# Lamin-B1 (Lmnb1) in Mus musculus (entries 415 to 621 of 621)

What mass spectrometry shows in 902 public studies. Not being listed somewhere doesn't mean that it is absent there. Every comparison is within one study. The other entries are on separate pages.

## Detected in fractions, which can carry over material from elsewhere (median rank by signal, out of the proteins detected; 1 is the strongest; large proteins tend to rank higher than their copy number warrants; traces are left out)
  liver, nuclear extract; rank 440 of 6500 (1 study)
  embryonic fibroblasts, chromatin gradient fraction 4; rank 250 of 1900 (1 study)
  bone marrow, membranes; rank 540 of 8500 (1 study)
  8661 pancreatic cancer cells, culture medium; rank 300 of 2600 (1 study)
  embryonic stem cells, nuclear extract; rank 340 of 3200 (2 studies, 160 to 520)
  cancer-associated fibroblasts, culture medium; rank 350 of 3400 (1 study)
  retina, membranes; rank 320 of 2600 (2 studies, 47 to 590)
  bone marrow neutrophils, neutrophil extracellular traps (Mus musculus with SFTS virus); rank 400 of 4200 (1 study)
  kidney, extracted fraction; rank 300 of 2300 (1 study)
  bone marrow c-Kit+ cells, culture medium; rank 200 of 1000 (1 study)
  bone marrow neutrophils, neutrophil extracellular traps; rank 430 of 4600 (1 study)
  Neuro-2a cells, insoluble fraction; rank 180 of 800 (1 study)
  brain, synaptoneurosomes; rank 430 of 4300 (1 study)
  pancreatic cancer cells, culture medium; rank 370 of 2800 (1 study)
  brain endothelial cells, culture medium; rank 310 of 2000 (1 study)
  kidney, nuclear extract; rank 610 of 7200 (1 study)
  tail tendon, soluble fraction; rank 370 of 2600 (1 study)
  heart, mitochondria; rank 330 of 2000 (1 study)
  skeletal muscle, insoluble fraction; rank 320 of 1800 (1 study)
  Melan-a cells, culture medium; rank 220 of 850 (1 study)
  gonadal white adipocytes, culture medium; rank 620 of 6900 (1 study)
  cytotoxic T cells, extracellular vesicles; rank 250 of 1100 (2 studies, 100 to 390)
  forebrain, integral membranes; rank 330 of 1900 (1 study)
  tail tendon, high salt/SDS extract; rank 260 of 1100 (1 study)
  GT1-7 cells, mitochondria; rank 450 of 3400 (1 study)
  Tm1 cells, culture medium; rank 240 of 940 (1 study)
  bone marrow-derived dendritic cells, phagosomes; rank 380 of 2300 (1 study)
  reprogrammed hepatocytes, culture medium; rank 330 of 1700 (1 study)
  intestinal organoids, mitochondria; rank 440 of 2700 (1 study)
  induced regulatory T cells, cell surface; rank 430 of 2400 (1 study)
  neocortex, 80S ribosomes; rank 430 of 2200 (1 study)
  testis, 80S ribosomes; rank 350 of 1300 (1 study)
  skeletal muscle, myofibrillar fraction; rank 310 of 1100 (1 study)
  liver, mitochondria; rank 430 of 2000 (1 study)
  brown adipocytes, mitochondria; rank 580 of 3200 (1 study)
  cortical neuron soma, soma; rank 770 of 5800 (1 study)
  heart left ventricle, soluble fraction; rank 660 of 3800 (1 study)
  prefrontal cortex, synaptic membranes; rank 600 of 3100 (1 study)
  T-cell blasts, T-cell immunological synaptosomes; rank 640 of 3300 (1 study)
  cerebral cortex, synaptic fraction; rank 480 of 1700 (1 study)
  frontal cortex, synaptosomes; rank 660 of 3100 (1 study)
  SCLC cells, extracellular vesicles; rank 630 of 2300 (1 study)
  GT1-7 cells, light organelle pellet; rank 880 of 3500 (1 study)
  skeletal muscle, soluble fraction; rank 890 of 3100 (1 study)
  gastrocnemius muscle, soluble fraction; rank 1200 of 4300 (1 study)
  small intestinal epithelial cells, membranes; rank 1600 of 6400 (1 study)

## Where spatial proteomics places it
  nucleus; kidney, liver, tibialis anterior muscle, RAW264.7 cells

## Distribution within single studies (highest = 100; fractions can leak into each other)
  blastocyst 100, morula 26, 2-cell embryo 2, 8-cell embryo 2, down to germinal vesicle oocytes 1
  right atrium 100, left atrium 85, left ventricle 67, right ventricle 47
  spleen 100, cerebellum 52, lung 43, telencephalon 40, down to liver 26
  lung 100, thymus 32, spleen 16, kidney 1
  blastocyst 100, morula 41, 8-cell embryo 29, 4-cell embryo 20, down to late 1-cell embryo 17
  microglia 100, cultured microglia 20, BV-2 cells 6
  cerebellum 100, hippocampus 30, cerebral cortex 28
  small intestine 100, subcutaneous white adipose tissue 88, lung 78, large intestine 78, down to brain 33
  sciatic nerve 100, paw skin 98, dorsal root ganglion 86, dorsal spinal cord 48
  fractions of neural stem cells: nucleus 100, whole 33, cytosol 4
  cerebellum 100, olfactory bulb 73, tectum 44, septum 42, down to hippocampus 36
  rod photoreceptors 100, cone photoreceptors 54, retina 32
  fractions of 4T1 cells: large extracellular vesicles 100, 2800 g pellet 80, small extracellular vesicles 40, blebbisomes 38, down to motile vesicles 19

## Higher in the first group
  trametinib plus nintedanib (3 days) vs untreated — secreted proteins in concentrated culture supernatant of mouse 9091 pancreatic cancer cells — 8-fold (n=3)
  trametinib plus nintedanib (7 days) vs untreated — secreted proteins in concentrated culture supernatant of mouse 9091 pancreatic cancer cells — 10-fold (n=3)
  rapamycin vs no rapamycin, both with anti-IgM + anti-CD40 + IL-4 — primary B cells from mouse lymph nodes, activated in culture — 1.6-fold (n=3)
  blastocyst vs full-grown oocyte — blastocysts from C57BL/6J female x PWK/PhJ male mice, cultured in vitro from 8-cell embryos vs full-grown oocytes of C57BL/6J female mice — 39-fold (n=2)
  LPS (48 h) vs unchallenged, wild type mice — bronchoalveolar lavage fluid of mice — 5-fold
  LPS (48 h) vs unchallenged, mannose receptor knockout mice — bronchoalveolar lavage fluid of mice — 4.8-fold
  DSS colitis day 80 vs healthy — decellularized extracellular matrix of colon from mice — 2.7-fold (n=5)
  lysolecithin lesion at 7 dpi vs no injection — corpus callosum of mice — 2-fold (n=4)
  lysolecithin lesion at 14 dpi vs no injection — corpus callosum of mice — 1.6-fold (n=5)
  CYLD-deficient vs wild-type, day 3 of reprogramming — mouse embryonic fibroblasts and early iPSC colonies during reprogramming with Yamanaka factors — 1.6-fold (n=3)
  CYLD-deficient vs wild-type, day 4 of reprogramming — mouse embryonic fibroblasts and early iPSC colonies during reprogramming with Yamanaka factors — 2-fold (n=3)
  2i + LIF medium vs serum + LIF medium — chromatin purified by SPACE from 46C mouse embryonic stem cells — 1.6-fold (n=2)
  unilateral ureteral obstruction vs sham operation — kidney of adult mice — 3.5-fold (n=5)
  MYC-driven hepatocellular carcinoma (MYC on) vs normal liver (MYC off) — liver of LAP-tTA/tetO-MYC mice — 3.3-fold (n=9)
  high-fat diet vs regular chow diet, 6 months — liver of Ldlr-deficient mice — 1.5-fold (n=6)
  hepatocyte-specific Atg7 knockout vs control — cytoplasmic fraction of livers from 3-month-old C57BL/6 mice — 6.3-fold
  hepatocyte Atg7 knockout with p62 S351A vs control — cytoplasmic fraction of livers from 3-month-old C57BL/6 mice — 10-fold
  4F mini-oocytes (day 21) vs in vivo fully grown oocytes — oocyte-like cells (mini-oocytes) induced in culture from mouse embryonic stem cells vs fully grown oocytes collected from ovaries of mice — 3.4-fold (n=3)
  8F mini-oocytes (day 21) vs in vivo fully grown oocytes — oocyte-like cells (mini-oocytes) induced in culture from mouse embryonic stem cells vs fully grown oocytes collected from ovaries of mice — 3.5-fold (n=3)
  Pkp2 conditional knockout vs control — right ventricle of mice — 1.4-fold (n=5)
  smooth muscle-specific LRP1 knockout vs wild type — superior mesenteric artery of 14-week-old mice — 1.5-fold (n=4)
  human aromatase overexpression (AROM+) vs wild type — testis of 11-month-old male mice — 2-fold (n=3)
  proximal tubule megalin deletion vs Cre-negative control, before cardiac arrest and CPR — 24 h urine collections from adult LRP2(fl/fl);apoE-Cre mice — 5.2-fold (n=2)

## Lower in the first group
  low-quality vs standard-quality feeder layer, medium at 16 h — conditioned medium of lethally irradiated mouse 3T3-J2 fibroblast feeder cells — 2.2-fold (n=3)
  LmnaG609G/G609G progeria (Mmp13+/+) vs wild type — aortic arch of 10-week-old mice (formalin-fixed, paraffin-embedded) — 2.2-fold (n=5)
  LPS + IL-4 stimulation vs naive — primary B cells from mouse lymph nodes, activated in culture — 2.8-fold (n=3)
  activated vs naive — primary B cells from mouse lymph nodes — 1.9-fold (n=3)
  LPS and IL-4 (24 h) vs naive — CD19+ B cells sorted from lymph nodes of adult C57BL/6 mice — 2.3-fold (n=3)
  anti-CD40 + IL-4 (40 h) vs naive — B cells purified from lymph nodes of adult C57BL/6 mice — 3.2-fold (n=3)
  anti-IgM (40 h) vs naive — B cells purified from lymph nodes of adult C57BL/6 mice — 3.1-fold (n=3)
  anti-IgM + anti-CD40 (40 h) vs naive — B cells purified from lymph nodes of adult C57BL/6 mice — 3.8-fold (n=3)
  anti-IgM + anti-CD40 + IL-4 (40 h) vs naive — B cells purified from lymph nodes of adult C57BL/6 mice — 4.4-fold (n=3)
  anti-IgM + IL-4 (40 h) vs naive — B cells purified from lymph nodes of adult C57BL/6 mice — 4.3-fold (n=3)
  Compound 27 Elovl1 inhibitor (7 days) vs vehicle — membrane fraction of bone marrow cells from INR leukemic mice co-cultured with bone marrow endothelial cells — 4.3-fold (n=3)
  LPS (48 h) vs untreated, wild type — bone marrow-derived macrophages from mice — 1.7-fold (n=3)
  leukemia with heterozygous mutant IL7R vs control pro/pre-B cells — sorted CD45-intermediate B220-intermediate IgM-negative pro- and pre-B cell precursors from bone marrow of mice — 1.6-fold (n=3)
  4 weeks vs 1 week of age — brain of C57BL/6J mice — 1.5-fold (n=9)
  24 h starvation vs untreated — cultured Kras-driven mouse cancer cells (PMXS vector control line) — 1.3-fold (n=3)
  CD3/CD28 activation for 48 h vs non-stimulated, empty vector — primary CD4+ T cells from mice transduced with an empty vector — 1.9-fold (n=4)
  CD3/CD28 stimulation for 48 h vs not stimulated, Foxk1 knockout — CD8+ T cells from wild-type mice — 2.5-fold (n=4)
  RAPIDASH eluate vs sucrose cushion pellet — ribosome-associated proteins enriched by RAPIDASH from mouse E14 embryonic stem cells vs ribosome-containing sucrose cushion pellet from mouse E14 embryonic stem cells — 1.5-fold (n=3)
  Ctu1 knockout vs control, both with 50 nM rapamycin — mouse EPP2 pancreatic cancer cells with doxycycline-induced Cas9 — 1.6-fold (n=5)
  Elp3 knockout vs control, both with 50 nM rapamycin — mouse EPP2 pancreatic cancer cells with doxycycline-induced Cas9 — 1.5-fold (n=5)
  50 nM rapamycin (40 h) vs DMSO in Ctu1 knockout cells — mouse EPP2 pancreatic cancer cells with doxycycline-induced Cas9 — 1.5-fold (n=5)
  Ssbp1 knockout vs control — ultrapure mitochondria isolated from hearts of 17-week-old mice — 2.1-fold (n=5)
  cardiac-specific Cox10 knockout vs wild type — heart of young mice — 1.4-fold (n=5)
  differentiated enterocyte-like state (Wnt inhibition with IWP-2) vs crypt-like state (Wnt stimulation with CHIR99021) — culture medium of mini-gut organoids grown from mouse Lgr5+ intestinal stem cells — 1.6-fold (n=2)
  4 weeks vs 1 week of age — kidney of C57BL/6J mice — 2.1-fold (n=10)
  Slc33a1 knockout with empty vector vs Slc33a1 cDNA add-back — Slc33a1 knockout KPK mouse lung cancer cells — 1.3-fold (n=3)
  postnatal day 1 vs embryonic day 15.5, wild type — whole lenses of postnatal day 1 C57BL/6J mice vs whole lenses of embryonic day 15.5 C57BL/6J mice — 1.6-fold (n=3)
  4 weeks vs 1 week of age — liver of C57BL/6J mice — 1.9-fold (n=10)
  IgE and IL-4 vs untreated — cultured primary mouse mast cells — 1.9-fold (n=4)
  IL-4 and IL-33 vs untreated — cultured primary mouse mast cells — 1.5-fold (n=4)
  IgE, IL-4 and IL-33 vs untreated — cultured primary mouse mast cells — 2.1-fold (n=4)
  RNF185 shRNA knockdown vs empty pLKO vector control — mouse prostate cancer MPC3 cells — 1.7-fold (n=3)
  24 h activation with anti-CD3/CD28 vs resting, young mice — naive CD4+ T cells purified from spleens of mice — 2.3-fold (n=3)
  cycloheximide vs control — mouse NIH/3T3 fibroblasts — 1.7-fold (n=4)
  postnatal day 5 vs day 2 — oocytes isolated from mouse ovaries — 2.2-fold (n=6)
  postnatal day 15 vs day 10 — oocytes isolated from mouse ovaries — 1.9-fold (n=6)
  DMXAA (4 h) vs DMSO — serum-free conditioned medium of mouse RAW264.7 macrophage cells — 2.1-fold (n=3)
  rd10 retinal degeneration vs wild type — retinas of young adult C57BL/6J mice raised in the dark until P28 then in cyclic light — 2-fold (n=6)
  activated (CD11a-positive) vs control (CD11a-negative) CD4+ T cells, in wild-type mice — flow-sorted splenic CD4+ T cells from Plasmodium chabaudi-infected mice at day 6 of infection — 1.7-fold (n=3)

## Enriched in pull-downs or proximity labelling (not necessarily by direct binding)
  SMNDC1 pull-down vs control pull-down — alpha-TC1.6 mouse pancreatic alpha cells — quantified only in SMNDC1 IP (n=2)
  SMNDC1 pull-down vs control pull-down — beta-TC3 mouse pancreatic beta cells — quantified only in SMNDC1 IP (n=2)
  CD5-OST pull-down vs wild-type control pull-down, anti-CD3 and anti-CD4 stimulation for 30 s — Strep-Tactin pull-downs from short-term expanded primary CD4+ T cells of mice — 3.1-fold (n=3)
  EdU pulse vs DMSO control, harvested immediately — streptavidin pull-downs of EdU-labelled DNA-bound proteins from murine polyomavirus-infected C57 mouse embryonic fibroblasts — 2.6-fold (n=5)
  EdU pulse-chase (2 h) vs DMSO control with 2 h chase — streptavidin pull-downs of EdU-labelled DNA-bound proteins from murine polyomavirus-infected C57 mouse embryonic fibroblasts — 9.9-fold (n=5)
  biotin-MBD2a pull-down vs control pull-down — streptavidin pull-downs from nuclear extracts of mouse embryonic stem cells — 5.3-fold (n=3)
  anti-SPOCD1 IP from K464A mutant testes vs control rabbit serum IP — immunoprecipitates from E16.5 foetal testes of mice — 17-fold (n=3)
  anti-Yap IP vs IgG control IP — hearts of adult mice — 2.3-fold (n=8)
  5' cap1 ssRNA vs 5' hydroxyl ssRNA — nucleic acid affinity pull-downs from lysates of mouse RAW 264.7 macrophages — quantified only in ssRNA-CAP1 (n=4)
  EED pull-down from wild-type vs Eed knockout cells — anti-EED pull-downs from mouse trophoblast stem cells — 6.1-fold (n=3)

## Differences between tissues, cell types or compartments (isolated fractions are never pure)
  MoVes vs small EVs — extracellular vesicles from mouse 4T1 breast cancer cells — 1.6-fold lower (n=3)
  MoVes vs large EVs — extracellular vesicles from mouse 4T1 breast cancer cells — 5.5-fold lower (n=3)
  isolated brain endothelial cells vs full brain tissue — Mus musculus — 17-fold higher (n=4)
  cerebellum vs frontal cortex — Mus musculus — 2.5-fold higher (n=8)
  dentate gyrus granule cells vs CA pyramidal cells — Mus musculus — 2.5-fold higher (n=2)
  dorsal spinal cord vs dorsal root ganglia — Mus musculus — 1.8-fold lower (n=6)
  kidney vs liver, ZT7 — Mus musculus nuclear extract — 1.6-fold higher (n=3)
  abscess vs cortex, 4 days post infection — Mus musculus — 2.5-fold higher (n=3)
  liver vs brain — Mus musculus — 1.6-fold lower (n=2)
  lung vs kidney — Mus musculus — 88-fold higher (n=3)
  lung vs liver — Mus musculus membranes — 20-fold higher (n=3)
  lung vs liver, ZT10 — Mus musculus nuclear extract — 3.9-fold higher (n=3)
  mesangial cells vs endothelial cells — Mus musculus — 1.5-fold higher (n=5)
  nucleus vs whole cell input — mouse neural stem cells — 2.8-fold higher (n=4)
  nucleus vs cytosol — mouse neural stem cells — 25-fold higher (n=4)
  outer nuclear layer vs photoreceptor segments, in control mice — Mus musculus — 1.7-fold higher (n=6)
  right atrium vs right ventricle — heart tissue of mice — 2-fold higher (n=3)
  TIS vs parental cell lysate — Mus musculus T-cell blasts — 5.7-fold lower (n=3)
  exosomes vs parental cell lysate — Mus musculus T-cell blasts — 3.2-fold lower (n=3)
  telencephalon vs cerebellum — Mus musculus — 1.3-fold lower (n=4)

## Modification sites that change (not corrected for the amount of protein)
  S14 phosphorylation (P14733): ruxolitinib and EPO vs EPO alone, wild-type JAK2 — mouse Ba/F3 pro-B cells expressing JAK2 — 2-fold higher (n=4)
  S14 phosphorylation (P14733): HBSS starvation (1 h) vs fed DMEM, in ULK1-re-expressing cells — ULK1/ULK2 double knockout mouse embryonic fibroblasts — 2.1-fold higher (n=5)
  S14 phosphorylation (P14733): full-length Fgfr2 overexpression vs GFP — mouse NMuMG mammary epithelial cells stably expressing the indicated construct — 2-fold higher (n=4)
  S159 phosphorylation (P14733): dexamethasone vs untreated, both insulin-stimulated — mouse 3T3-L1 adipocytes differentiated in culture — 1.6-fold higher (n=4)
  S159 phosphorylation (P14733): quizartinib (24 h) vs untreated — mouse Ba/F3 cells expressing FLT3-ITD with the insertion in the juxtamembrane domain — 2-fold higher (n=4)
  S17 phosphorylation (P14733): 1 h of epiblast-like cell induction vs untreated — mouse embryonic stem cells (E14TG2a) differentiated towards epiblast-like cells — 10-fold higher (n=4)
  S17 phosphorylation (P14733): 6 h of epiblast-like cell induction vs untreated — mouse embryonic stem cells (E14TG2a) differentiated towards epiblast-like cells — 9.4-fold higher (n=4)
  S17 phosphorylation (P14733): 24 h of epiblast-like cell induction vs untreated — mouse embryonic stem cells (E14TG2a) differentiated towards epiblast-like cells — 9.6-fold higher (n=4)
  S17 phosphorylation (P14733): 72 h of epiblast-like cell induction vs untreated — mouse embryonic stem cells (E14TG2a) differentiated towards epiblast-like cells — 9.5-fold higher (n=4)
  S17 phosphorylation (P14733): 1-NM-PP1 vs DMSO pretreatment, both with 4OHT induction — Erk1-knockout, Erk2-null mouse embryonic stem cells expressing analogue-sensitive Erk2 Q103A and inducible cRAF-ErT2 — 1.6-fold lower (n=3)
  S17 phosphorylation (P14733): pilocarpine-induced status epilepticus vs mock treatment, both 4 h after, diazepam given to both — hippocampus of adult male C57BL/6N mice — 1.3-fold higher (n=4)
  S17 phosphorylation (P14733): full-length Fgfr2 overexpression vs GFP — mouse NMuMG mammary epithelial cells stably expressing the indicated construct — 2.1-fold lower (n=4)
  S24 phosphorylation (P14733): Ybx1 shRNA knockdown vs non-targeting shRNA — mouse Ba/F3 pro-B cells expressing JAK2 V617F — 1.7-fold higher (n=4)
  S24 phosphorylation (P14733): quizartinib (24 h) vs untreated — mouse Ba/F3 cells expressing FLT3-ITD with the insertion in the juxtamembrane domain — 1.6-fold lower (n=4)
  S24 phosphorylation (P14733): HBSS starvation (1 h) vs fed DMEM, in ULK1-re-expressing cells — ULK1/ULK2 double knockout mouse embryonic fibroblasts — 1.8-fold lower (n=5)
  S24 phosphorylation (P14733): etoposide (0.5 µM, 4 h) vs untreated — mouse embryonic stem cells grown in SILAC medium — 2.8-fold lower (n=2)
  S24 phosphorylation (P14733): pilocarpine-induced status epilepticus vs mock treatment, both 4 h after, diazepam given to both — hippocampus of adult male C57BL/6N mice — 2.4-fold higher (n=4)
  S24 phosphorylation (P14733): 15 Gy irradiation vs no irradiation, PARPi-naive tumours — BRCA1-deficient KB1P mammary tumours of mice — 2.9-fold lower (n=12)
  S24 phosphorylation (P14733): day 3 vs day 1 after plating, wild-type Erk1 — mouse NIH3T3 cell clones stably expressing human Erk1 — 4.7-fold lower (n=3)
  S24 phosphorylation (P14733): Fgfr2 lacking exon 18 overexpression vs GFP — mouse NMuMG mammary epithelial cells stably expressing the indicated construct — 1.5-fold lower (n=4)
  S279 phosphorylation (P14733): 32 °C vs 37 °C, both in 350 mOsm/l medium — quiescent primary lung fibroblasts from mice, grown to confluence in culture — 2.8-fold lower (n=2)
  S285 phosphorylation (P14733): human ULK1 re-expression vs vector control, both starved in HBSS — ULK1/ULK2 double knockout mouse embryonic fibroblasts — 8.7-fold higher (n=5)
  S285 phosphorylation (P14733): etoposide (0.5 µM, 4 h) vs untreated — mouse embryonic stem cells grown in SILAC medium — 2.7-fold lower (n=2)
  S392 phosphorylation (P14733): JAK2 V617F vs wild-type JAK2, both untreated — mouse Ba/F3 pro-B cells expressing JAK2 — 4.3-fold higher (n=4)
  S392 phosphorylation (P14733): Ybx1 shRNA knockdown vs non-targeting shRNA — mouse Ba/F3 pro-B cells expressing JAK2 V617F — 1.8-fold higher (n=4)
  S392 phosphorylation (P14733): etoposide (0.5 µM, 4 h) vs untreated — mouse embryonic stem cells grown in SILAC medium — 4.2-fold lower (n=2)
  S392 phosphorylation (P14733): 32 °C vs 37 °C, both in 350 mOsm/l medium — quiescent primary lung fibroblasts from mice, grown to confluence in culture — 1.8-fold lower (n=2)
  S392 and/or S394 phosphorylation (P14733): dexamethasone vs untreated, both insulin-stimulated — mouse 3T3-L1 adipocytes differentiated in culture — 1.6-fold higher (n=4)
  S392 and/or S394 phosphorylation (P14733): TNF vs untreated, both insulin-stimulated — mouse 3T3-L1 adipocytes differentiated in culture — 3.8-fold higher (n=4)
  S392 and/or S394 phosphorylation (P14733): dexamethasone vs untreated, both unstimulated — mouse 3T3-L1 adipocytes differentiated in culture — 2.1-fold higher (n=4)
  S392 and/or S394 phosphorylation (P14733): TNF vs untreated, both unstimulated — mouse 3T3-L1 adipocytes differentiated in culture — 4.1-fold higher (n=4)
  S394 phosphorylation (P14733): JAK2 V617F vs wild-type JAK2, both untreated — mouse Ba/F3 pro-B cells expressing JAK2 — 5.3-fold higher (n=4)
  S394 phosphorylation (P14733): Ybx1 shRNA knockdown vs non-targeting shRNA — mouse Ba/F3 pro-B cells expressing JAK2 V617F — 2-fold higher (n=4)
  S394 phosphorylation (P14733): etoposide (0.5 µM, 4 h) vs untreated — mouse embryonic stem cells grown in SILAC medium — 4.2-fold lower (n=2)
  S394 phosphorylation (P14733): 450 mOsm/l medium vs 350 mOsm/l control, both at 37 °C — quiescent primary lung fibroblasts from mice, grown to confluence in culture — 2.6-fold lower (n=2)
  S394 phosphorylation (P14733): 32 °C vs 37 °C, both in 350 mOsm/l medium — quiescent primary lung fibroblasts from mice, grown to confluence in culture — 2.4-fold lower (n=2)
  S394 phosphorylation (P14733): day 3 vs day 1 after plating, wild-type Erk1 — mouse NIH3T3 cell clones stably expressing human Erk1 — 2.6-fold lower (n=3)
  S405 phosphorylation (P14733): 4OHT induction of cRAF-ErT2 (2 h) vs non-induced, both with DMSO — Erk1-knockout, Erk2-null mouse embryonic stem cells expressing analogue-sensitive Erk2 Q103A and inducible cRAF-ErT2 — 1.6-fold lower (n=3)
  S405 and/or S406 and/or S409 phosphorylation (P14733): EPO vs untreated, wild-type JAK2 — mouse Ba/F3 pro-B cells expressing JAK2 — 2.3-fold lower (n=4)
  S405 and/or S406 and/or S409 phosphorylation (P14733): ruxolitinib and EPO vs EPO alone, wild-type JAK2 — mouse Ba/F3 pro-B cells expressing JAK2 — 2-fold higher (n=4)
  S407 phosphorylation (P14733): 4OHT induction of cRAF-ErT2 (2 h) vs non-induced, both with DMSO — Erk1-knockout, Erk2-null mouse embryonic stem cells expressing analogue-sensitive Erk2 Q103A and inducible cRAF-ErT2 — 1.6-fold lower (n=3)
  S409 phosphorylation (P14733): 4OHT induction of cRAF-ErT2 (2 h) vs non-induced, both with DMSO — Erk1-knockout, Erk2-null mouse embryonic stem cells expressing analogue-sensitive Erk2 Q103A and inducible cRAF-ErT2 — 1.6-fold lower (n=3)
  T21 phosphorylation (P14733): insulin (100 nM, 10 min) vs no insulin, in control cells — mouse 3T3-L1 adipocytes differentiated in culture — 4.9-fold higher (n=6)
  T21 phosphorylation (P14733): insulin (100 nM, 10 min) vs no insulin, in dexamethasone-treated cells — mouse 3T3-L1 adipocytes differentiated in culture — 5.4-fold higher (n=4)
  T21 phosphorylation (P14733): TNF vs untreated, both unstimulated — mouse 3T3-L1 adipocytes differentiated in culture — 4.4-fold higher (n=4)
  T21 phosphorylation (P14733): Ybx1 shRNA knockdown vs non-targeting shRNA — mouse Ba/F3 pro-B cells expressing JAK2 V617F — 1.6-fold higher (n=4)
  T21 phosphorylation (P14733): 4OHT induction of cRAF-ErT2 (2 h) vs non-induced, both with DMSO — Erk1-knockout, Erk2-null mouse embryonic stem cells expressing analogue-sensitive Erk2 Q103A and inducible cRAF-ErT2 — 1.7-fold higher (n=3)
  T21 phosphorylation (P14733): 1-NM-PP1 vs DMSO pretreatment, both with 4OHT induction — Erk1-knockout, Erk2-null mouse embryonic stem cells expressing analogue-sensitive Erk2 Q103A and inducible cRAF-ErT2 — 1.6-fold lower (n=3)
  T21 phosphorylation (P14733): pilocarpine-induced status epilepticus vs mock treatment, both 4 h after, diazepam given to both — hippocampus of adult male C57BL/6N mice — 1.7-fold higher (n=4)
  T5 phosphorylation (P14733): JAK2 V617F vs wild-type JAK2, both untreated — mouse Ba/F3 pro-B cells expressing JAK2 — 1.9-fold lower (n=4)
  T5 phosphorylation (P14733): EPO vs untreated, wild-type JAK2 — mouse Ba/F3 pro-B cells expressing JAK2 — 2.2-fold lower (n=4)
  T5 phosphorylation (P14733): day 3 vs day 1 after plating, wild-type Erk1 — mouse NIH3T3 cell clones stably expressing human Erk1 — 4.7-fold lower (n=3)
  T5 phosphorylation (P14733): day 3 vs day 1 after plating, Erk1 R84H — mouse NIH3T3 cell clones stably expressing human Erk1 — 3.9-fold lower (n=3)
  T5 phosphorylation (P14733): day 3 vs day 1 after plating, Erk1 R84S — mouse NIH3T3 cell clones stably expressing human Erk1 — 2.9-fold lower (n=3)